Homo sapiens DISP3, Protein dispatched homolog 3

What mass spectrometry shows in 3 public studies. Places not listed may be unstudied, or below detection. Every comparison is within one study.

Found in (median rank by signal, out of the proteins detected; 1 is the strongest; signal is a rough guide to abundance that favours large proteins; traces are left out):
• type 1 skeletal muscle fibers; #600 of 1900 (1 study)
• type 2 skeletal muscle fibers; #930 of 1900 (1 study)

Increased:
• H9 human embryonic stem cells differentiating into induced neurons by NGN2 induction; day 6 vs day 0 of neuronal differentiation: 2.2x (n=2)
• H9 human embryonic stem cells differentiating into induced neurons by NGN2 induction; day 8 vs day 0 of neuronal differentiation: 2.8x (n=2)
• H9 human embryonic stem cells differentiating into induced neurons by NGN2 induction; day 10 vs day 0 of neuronal differentiation: 3.5x (n=2)
• H9 human embryonic stem cells differentiating into induced neurons by NGN2 induction; day 12 vs day 0 of neuronal differentiation: 3.2x (n=2)

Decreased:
• human NCI-H1944 lung adenocarcinoma cells; IFN-γ (48 h) vs no IFN-γ, both with negative control siRNA: 1.8x (n=3)